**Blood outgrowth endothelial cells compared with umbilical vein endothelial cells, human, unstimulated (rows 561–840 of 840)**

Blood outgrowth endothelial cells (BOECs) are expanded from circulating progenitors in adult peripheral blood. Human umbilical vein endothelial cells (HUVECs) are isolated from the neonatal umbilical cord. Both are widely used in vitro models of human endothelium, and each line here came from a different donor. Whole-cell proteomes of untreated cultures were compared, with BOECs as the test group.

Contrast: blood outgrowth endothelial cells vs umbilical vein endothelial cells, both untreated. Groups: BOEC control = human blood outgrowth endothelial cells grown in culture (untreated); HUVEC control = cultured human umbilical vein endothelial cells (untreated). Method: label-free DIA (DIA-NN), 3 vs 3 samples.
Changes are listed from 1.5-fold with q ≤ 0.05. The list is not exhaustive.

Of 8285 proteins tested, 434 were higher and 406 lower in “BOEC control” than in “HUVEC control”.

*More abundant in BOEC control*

| symbol | description | fold |
| --- | --- | --- |
| STK17A | Serine/threonine-protein kinase 17A | 1.9x |
| FKBP9 | Peptidyl-prolyl cis-trans isomerase FKBP9 | 1.9x |
| HSDL2 | Hydroxysteroid dehydrogenase-like protein 2 | 1.9x |
| SLC12A4 | Solute carrier family 12 member 4 | 1.9x |
| ATP5IF1 | ATPase inhibitor, mitochondrial | 1.9x |
| RETSAT | All-trans-retinol 13,14-reductase | 1.9x |
| MYH9 | Myosin-9 | 1.9x |
| TGFBR2 | TGF-beta receptor type-2 | 1.9x |
| REEP5 | Receptor expression-enhancing protein 5 | 1.9x |
| CPT1A | Carnitine O-palmitoyltransferase 1, liver isoform | 1.9x |
| PDE8A | High affinity cAMP-specific and IBMX-insensitive 3',5'-cyclic phosphodiesterase 8A | 1.9x |
| FZD6 | Frizzled-6 | 1.9x |
| TMEM9B | Transmembrane protein 9B | 1.9x |
| DNAJC16 | DnaJ homolog subfamily C member 16 | 1.9x |
| FHL3 | Four and a half LIM domains protein 3 | 1.9x |
| PDLIM5 | PDZ and LIM domain protein 5 | 1.9x |
| ALG1 | Chitobiosyldiphosphodolichol beta-mannosyltransferase | 1.9x |
| SDSL | Serine dehydratase-like | 1.9x |
| CAV1 | Caveolin-1 | 1.9x |
| MAN2B1 | Lysosomal alpha-mannosidase | 1.9x |
| FAS | Tumor necrosis factor receptor superfamily member 6 | 1.9x |
| DERL1 | Derlin-1 | 1.9x |
| ALDH4A1 | Delta-1-pyrroline-5-carboxylate dehydrogenase, mitochondrial | 1.9x |
| MYADM | Myeloid-associated differentiation marker | 1.9x |
| VCL | Vinculin | 1.9x |
| NME2P1/NME2 | Putative nucleoside diphosphate kinase | 1.9x |
| TRIP10 | Cdc42-interacting protein 4 | 1.9x |
| NAV1 | Neuron navigator 1 | 1.9x |
| PALM2AKAP2 | PALM2-AKAP2 fusion protein | 1.8x |
| BCL2L13 | Bcl-2-like protein 13 | 1.8x |
| RFTN1 | Raftlin | 1.8x |
| LAMB1 | Laminin subunit beta-1 | 1.8x |
| NDEL1 | Nuclear distribution protein nudE-like 1 | 1.8x |
| PRNP | Major prion protein | 1.8x |
| PITPNM2 | Membrane-associated phosphatidylinositol transfer protein 2 | 1.8x |
| KANK2 | KN motif and ankyrin repeat domain-containing protein 2 | 1.8x |
| ARHGEF28 | Rho guanine nucleotide exchange factor 28 | 1.8x |
| FAHD1 | Oxaloacetate tautomerase FAHD1, mitochondrial | 1.8x |
| LGALS1 | Galectin-1 | 1.8x |
| TMEM43 | Transmembrane protein 43 | 1.8x |
| IQGAP1 | Ras GTPase-activating-like protein IQGAP1 | 1.8x |
| MOGS | Mannosyl-oligosaccharide glucosidase | 1.8x |
| AGL | Glycogen debranching enzyme | 1.8x |
| HPCAL1 | Hippocalcin-like protein 1 | 1.8x |
| FLNB | Filamin-B | 1.8x |
| ERGIC1 | Endoplasmic reticulum-Golgi intermediate compartment protein 1 | 1.8x |
| CSNK1G1 | Casein kinase I isoform gamma-1 | 1.8x |
| CTSA | Lysosomal protective protein | 1.8x |
| TMEM245 | Transmembrane protein 245 | 1.8x |
| MAN1B1 | Endoplasmic reticulum mannosyl-oligosaccharide 1,2-alpha-mannosidase | 1.8x |
| ADARB1 | Double-stranded RNA-specific editase 1 | 1.8x |
| ACTN1 | Alpha-actinin-1 | 1.8x |
| PEAR1 | Platelet endothelial aggregation receptor 1 | 1.8x |
| BCAP31 | B-cell receptor-associated protein 31 | 1.8x |
| MGST2 | Microsomal glutathione S-transferase 2 | 1.8x |
| PRKAA1 | 5'-AMP-activated protein kinase catalytic subunit alpha-1 | 1.8x |
| ALAD | Delta-aminolevulinic acid dehydratase | 1.8x |
| PGM1 | Phosphoglucomutase-1 | 1.8x |
| GLCE | D-glucuronyl C5-epimerase | 1.8x |
| MYCT1 | Myc target protein 1 | 1.8x |
| HYOU1 | Hypoxia up-regulated protein 1 | 1.8x |
| MPP1 | 55 kDa erythrocyte membrane protein | 1.8x |
| RMDN3 | Regulator of microtubule dynamics protein 3 | 1.8x |
| PKLR | Pyruvate kinase PKLR | 1.8x |
| MBOAT7 | Membrane-bound acylglycerophosphatidylinositol O-acyltransferase MBOAT7 | 1.8x |
| CSTB | Cystatin-B | 1.7x |
| PALMD | Palmdelphin | 1.7x |
| PTPRF | Receptor-type tyrosine-protein phosphatase F | 1.7x |
| PNKD | Probable thioesterase PNKD | 1.7x |
| CRELD2 | Protein disulfide isomerase CRELD2 | 1.7x |
| SUMF1 | Formylglycine-generating enzyme | 1.7x |
| PDLIM1 | PDZ and LIM domain protein 1 | 1.7x |
| TSPAN9 | Tetraspanin-9 | 1.7x |
| MYO1C | Unconventional myosin-Ic | 1.7x |
| SMURF2 | E3 ubiquitin-protein ligase SMURF2 | 1.7x |
| SLC66A3 | Solute carrier family 66 member 3 | 1.7x |
| MCOLN1 | Mucolipin-1 | 1.7x |
| TUBB3 | Tubulin beta-3 chain | 1.7x |
| CPPED1 | Serine/threonine-protein phosphatase CPPED1 | 1.7x |
| KIF1C | Kinesin-like protein KIF1C | 1.7x |
| ABCD1 | ATP-binding cassette sub-family D member 1 | 1.7x |
| RGS10 | Regulator of G-protein signaling 10 | 1.7x |
| RRBP1 | Ribosome-binding protein 1 | 1.7x |
| GFUS | GDP-L-fucose synthase | 1.7x |
| ALDOA | Fructose-bisphosphate aldolase A | 1.7x |
| ESYT1 | Extended synaptotagmin-1 | 1.7x |
| CCNY | Cyclin-Y | 1.7x |
| STAB1 | Stabilin-1 | 1.7x |
| CYB5R3 | NADH-cytochrome b5 reductase 3 | 1.7x |
| DYSF | Dysferlin | 1.7x |
| GBE1 | 1,4-alpha-glucan-branching enzyme | 1.7x |
| CEPT1 | Choline/ethanolaminephosphotransferase 1 | 1.7x |
| HMOX2 | Heme oxygenase 2 | 1.7x |
| MRPL27 | Large ribosomal subunit protein bL27m | 1.7x |
| FLNA | Filamin-A | 1.7x |
| HM13 | Signal peptide peptidase | 1.7x |
| CALR | Calreticulin | 1.7x |
| STX12 | Syntaxin-12 | 1.7x |
| CRELD1 | Protein disulfide isomerase CRELD1 | 1.7x |
| MYO1E | Unconventional myosin-Ie | 1.7x |
| RTN3 | Reticulon-3 | 1.7x |
| KCTD5 | BTB/POZ domain-containing protein KCTD5 | 1.7x |
| MICOS10 | MICOS complex subunit MIC10 | 1.7x |
| FRMD8 | FERM domain-containing protein 8 | 1.7x |
| TOM1L2 | TOM1-like protein 2 | 1.7x |
| LAMP2 | Lysosome-associated membrane glycoprotein 2 | 1.7x |
| AP1G2 | AP-1 complex subunit gamma-like 2 | 1.7x |
| TES | Testin | 1.7x |
| FHOD1 | FH1/FH2 domain-containing protein 1 | 1.7x |
| FKBP1B | Peptidyl-prolyl cis-trans isomerase FKBP1B | 1.7x |
| B4GALT7 | Beta-1,4-galactosyltransferase 7 | 1.7x |
| COL18A1 | Collagen alpha-1(XVIII) chain | 1.7x |
| RPL14 | Large ribosomal subunit protein eL14 | 1.7x |
| CDR2L | Cerebellar degeneration-related protein 2-like | 1.7x |
| MGRN1 | E3 ubiquitin-protein ligase MGRN1 | 1.6x |
| RGS19 | Regulator of G-protein signaling 19 | 1.6x |
| PML | Protein PML | 1.6x |
| MAVS | Mitochondrial antiviral-signaling protein | 1.6x |
| CLTB | Clathrin light chain B | 1.6x |
| ACADVL | Very long-chain specific acyl-CoA dehydrogenase, mitochondrial | 1.6x |
| GM2A | Ganglioside GM2 activator | 1.6x |
| FILIP1 | Filamin-A-interacting protein 1 | 1.6x |
| PYCR2 | Pyrroline-5-carboxylate reductase 2 | 1.6x |
| CDC42 | Cell division control protein 42 homolog | 1.6x |
| CTIF | CBP80/20-dependent translation initiation factor | 1.6x |
| PDIA4 | Protein disulfide-isomerase A4 | 1.6x |
| TXNDC5 | Thioredoxin domain-containing protein 5 | 1.6x |
| CAMK2G | Calcium/calmodulin-dependent protein kinase type II subunit gamma | 1.6x |
| STUB1 | E3 ubiquitin-protein ligase CHIP | 1.6x |
| SLC27A4 | Long-chain fatty acid transport protein 4 | 1.6x |
| ADAM17 | Disintegrin and metalloproteinase domain-containing protein 17 | 1.6x |
| PLS3 | Plastin-3 | 1.6x |
| BCAR1 | Breast cancer anti-estrogen resistance protein 1 | 1.6x |
| GNG12 | Guanine nucleotide-binding protein G(I)/G(S)/G(O) subunit gamma-12 | 1.6x |
| KIF18B | Kinesin-like protein KIF18B | 1.6x |
| CLN5 | Bis(monoacylglycero)phosphate synthase CLN5 | 1.6x |
| EMC8 | ER membrane protein complex subunit 8 | 1.6x |
| DNAJB11 | DnaJ homolog subfamily B member 11 | 1.6x |
| TMEM181 | Transmembrane protein 181 | 1.6x |
| ALG5 | Dolichyl-phosphate beta-glucosyltransferase | 1.6x |
| HSPA5 | Endoplasmic reticulum chaperone BiP | 1.6x |
| BAG3 | BAG family molecular chaperone regulator 3 | 1.6x |
| CPOX | Oxygen-dependent coproporphyrinogen-III oxidase, mitochondrial | 1.6x |
| STK25 | Serine/threonine-protein kinase 25 | 1.6x |
| GPX8 | Probable glutathione peroxidase 8 | 1.6x |
| CD151 | CD151 antigen | 1.6x |
| ACAA1 | 3-ketoacyl-CoA thiolase, peroxisomal | 1.6x |
| DPP3 | Dipeptidyl peptidase 3 | 1.6x |
| LETM1 | Mitochondrial proton/calcium exchanger protein | 1.6x |
| MAP2K1 | Dual specificity mitogen-activated protein kinase kinase 1 | 1.6x |
| CD59 | CD59 glycoprotein | 1.6x |
| GLRX | Glutaredoxin-1 | 1.6x |
| CSNK1D/CSNK1E | Casein kinase I isoform delta | 1.6x |
| RPS26 | Small ribosomal subunit protein eS26 | 1.6x |
| WWTR1 | WW domain-containing transcription regulator protein 1 | 1.6x |
| JAK1 | Tyrosine-protein kinase JAK1 | 1.6x |
| MAP4 | Microtubule-associated protein 4 | 1.6x |
| CMPK1 | UMP-CMP kinase | 1.5x |
| PPCS | Phosphopantothenate--cysteine ligase | 1.5x |
| CAMLG | Guided entry of tail-anchored proteins factor CAMLG | 1.5x |
| ASCC2 | Activating signal cointegrator 1 complex subunit 2 | 1.5x |
| BMPR2 | Bone morphogenetic protein receptor type-2 | 1.5x |
| TOM1 | Target of Myb1 membrane trafficking protein | 1.5x |
| FAM98A | Protein FAM98A | 1.5x |
| DAPK3 | Death-associated protein kinase 3 | 1.5x |
| ATL3 | Atlastin-3 | 1.5x |
| FYN | Tyrosine-protein kinase Fyn | 1.5x |
| FLAD1 | FAD synthase | 1.5x |
| HAGH | Hydroxyacylglutathione hydrolase, mitochondrial | 1.5x |
| EI24 | Etoposide-induced protein 2.4 homolog | 1.5x |
| NAGK | N-acetyl-D-glucosamine kinase | 1.5x |
| TMED9 | Transmembrane emp24 domain-containing protein 9 | 1.5x |
| GPX1 | Glutathione peroxidase 1 | 1.5x |
| HSPA1L | Heat shock 70 kDa protein 1-like | 1.5x |
| ACOX3 | Peroxisomal acyl-coenzyme A oxidase 3 | 1.5x |
| CHID1 | Chitinase domain-containing protein 1 | 1.5x |
| TGFB1 | Transforming growth factor beta-1 proprotein | 1.5x |
| KTN1 | Kinectin | 1.5x |
| AK3 | GTP:AMP phosphotransferase AK3, mitochondrial | 1.5x |
| GSN | Gelsolin | 1.5x |
| PDIA6 | Protein disulfide-isomerase A6 | 1.5x |
| CPT2 | Carnitine O-palmitoyltransferase 2, mitochondrial | 1.5x |
| HEXA | Beta-hexosaminidase subunit alpha | 1.5x |

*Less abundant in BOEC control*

| gene | description | fold |
| --- | --- | --- |
| TBC1D15 | TBC1 domain family member 15 | 1.7x |
| THOC3 | THO complex subunit 3 | 1.7x |
| NUMA1 | Nuclear mitotic apparatus protein 1 | 1.7x |
| IFI16 | Gamma-interferon-inducible protein 16 | 1.7x |
| KDM2A | Lysine-specific demethylase 2A | 1.7x |
| CMTR1 | Cap-specific mRNA (nucleoside-2'-O-)-methyltransferase 1 | 1.7x |
| NUDT4 | Diphosphoinositol polyphosphate phosphohydrolase 2 | 1.7x |
| TBL3 | Transducin beta-like protein 3 | 1.7x |
| PRMT1 | Protein arginine N-methyltransferase 1 | 1.7x |
| LGALS8 | Galectin-8 | 1.7x |
| RBM3 | RNA-binding protein 3 | 1.7x |
| TOP2B | DNA topoisomerase 2-beta | 1.7x |
| THOC6 | THO complex subunit 6 | 1.7x |
| HNRNPA1/HNRNPA1L2 | Heterogeneous nuclear ribonucleoprotein A1 | 1.7x |
| EEF2K | Eukaryotic elongation factor 2 kinase | 1.7x |
| CHD8 | Chromodomain-helicase-DNA-binding protein 8 | 1.7x |
| RBMX/RBMXL1 | RNA-binding motif protein, X chromosome | 1.7x |
| NAXE | NAD(P)H-hydrate epimerase | 1.7x |
| HDAC1 | Histone deacetylase 1 | 1.7x |
| MRPS10 | Small ribosomal subunit protein uS10m | 1.7x |
| BUD13 | BUD13 homolog | 1.7x |
| GTF2H2/GTF2H2C | General transcription factor IIH subunit 2 | 1.7x |
| SNRPGP15/SNRPG | Putative small nuclear ribonucleoprotein G-like protein 15 | 1.6x |
| USP34 | Ubiquitin carboxyl-terminal hydrolase 34 | 1.6x |
| EXOSC2 | Exosome complex component RRP4 | 1.6x |
| DHX33 | ATP-dependent RNA helicase DHX33 | 1.6x |
| C19orf53 | Leydig cell tumor 10 kDa protein homolog | 1.6x |
| POGZ | Pogo transposable element with ZNF domain | 1.6x |
| NUP37 | Nucleoporin Nup37 | 1.6x |
| SMARCC2 | SWI/SNF complex subunit SMARCC2 | 1.6x |
| TRA2B | Transformer-2 protein homolog beta | 1.6x |
| EXOSC1 | Exosome complex component CSL4 | 1.6x |
| GMPS | GMP synthase [glutamine-hydrolyzing] | 1.6x |
| PSMG3 | Proteasome assembly chaperone 3 | 1.6x |
| MPG | DNA-3-methyladenine glycosylase | 1.6x |
| SNRPB | Small nuclear ribonucleoprotein-associated proteins B and B' | 1.6x |
| TECPR1 | Tectonin beta-propeller repeat-containing protein 1 | 1.6x |
| CELF1 | CUGBP Elav-like family member 1 | 1.6x |
| MAU2 | MAU2 chromatid cohesion factor homolog | 1.6x |
| ATRX | Transcriptional regulator ATRX | 1.6x |
| EIF4A3 | Eukaryotic initiation factor 4A-III | 1.6x |
| CPSF7 | Cleavage and polyadenylation specificity factor subunit 7 | 1.6x |
| ZC3H13 | Zinc finger CCCH domain-containing protein 13 | 1.6x |
| POLR1F | DNA-directed RNA polymerase I subunit RPA43 | 1.6x |
| AHR | Aryl hydrocarbon receptor | 1.6x |
| PWP2 | Periodic tryptophan protein 2 homolog | 1.6x |
| SF3B3 | Splicing factor 3B subunit 3 | 1.6x |
| NUCKS1 | Nuclear ubiquitous casein and cyclin-dependent kinase substrate 1 | 1.6x |
| NCBP2 | Nuclear cap-binding protein subunit 2 | 1.6x |
| EXOSC8 | Exosome complex component RRP43 | 1.6x |
| ARID1A | AT-rich interactive domain-containing protein 1A | 1.6x |
| THOC5 | THO complex subunit 5 | 1.6x |
| PHF6 | PHD finger protein 6 | 1.6x |
| SNX5 | Sorting nexin-5 | 1.6x |
| PHIP | PH-interacting protein | 1.6x |
| NIP7 | 60S ribosome subunit biogenesis protein NIP7 homolog | 1.6x |
| ACIN1 | Apoptotic chromatin condensation inducer in the nucleus | 1.6x |
| MPHOSPH10 | U3 small nucleolar ribonucleoprotein protein MPP10 | 1.6x |
| EHMT1 | Histone-lysine N-methyltransferase EHMT1 | 1.6x |
| CWC27 | Spliceosome-associated protein CWC27 homolog | 1.6x |
| DDB2 | DNA damage-binding protein 2 | 1.6x |
| ERCC5 | DNA excision repair protein ERCC-5 | 1.6x |
| CHD1 | Chromodomain-helicase-DNA-binding protein 1 | 1.6x |
| H2BC12/H2BC12L/H2BC5/… | Histone H2B type 1-K | 1.6x |
| NUP160 | Nuclear pore complex protein Nup160 | 1.6x |
| PCF11 | Pre-mRNA cleavage complex 2 protein Pcf11 | 1.6x |
| SCAF4 | SR-related and CTD-associated factor 4 | 1.6x |
| NELFCD | Negative elongation factor C/D | 1.6x |
| C2CD5 | C2 domain-containing protein 5 | 1.6x |
| SUPT5H | Transcription elongation factor SPT5 | 1.6x |
| RPA3 | Replication protein A 14 kDa subunit | 1.6x |
| GTF3C1 | General transcription factor 3C polypeptide 1 | 1.6x |
| NCBP1 | Nuclear cap-binding protein subunit 1 | 1.5x |
| NLE1 | Notchless protein homolog 1 | 1.5x |
| NRM | Nurim | 1.5x |
| CRNKL1 | Crooked neck-like protein 1 | 1.5x |
| PPWD1 | Peptidylprolyl isomerase domain and WD repeat-containing protein 1 | 1.5x |
| WDR82 | WD repeat-containing protein 82 | 1.5x |
| PPIL2 | RING-type E3 ubiquitin-protein ligase PPIL2 | 1.5x |
| AQR | RNA helicase aquarius | 1.5x |
| RSF1 | Remodeling and spacing factor 1 | 1.5x |
| ILKAP | Integrin-linked kinase-associated serine/threonine phosphatase 2C | 1.5x |
| CPSF2 | Cleavage and polyadenylation specificity factor subunit 2 | 1.5x |
| ZMYM4 | Zinc finger MYM-type protein 4 | 1.5x |
| INTS7 | Integrator complex subunit 7 | 1.5x |
| SAE1 | SUMO-activating enzyme subunit 1 | 1.5x |
| BOD1L1 | Biorientation of chromosomes in cell division protein 1-like 1 | 1.5x |
| VIRMA | Protein virilizer homolog | 1.5x |
| ZNF579 | Zinc finger protein 579 | 1.5x |
| NELFB | Negative elongation factor B | 1.5x |
| SMARCE1 | SWI/SNF-related matrix-associated actin-dependent regulator of chromatin subfamily E member 1 | 1.5x |
| HNRNPDL | Heterogeneous nuclear ribonucleoprotein D-like | 1.5x |
| PARN | Poly(A)-specific ribonuclease PARN | 1.5x |
| UTP4 | U3 small nucleolar RNA-associated protein 4 homolog | 1.5x |
| XRCC4 | DNA repair protein XRCC4 | 1.5x |
| WDR36 | WD repeat-containing protein 36 | 1.5x |
| GET3 | ATPase GET3 | 1.5x |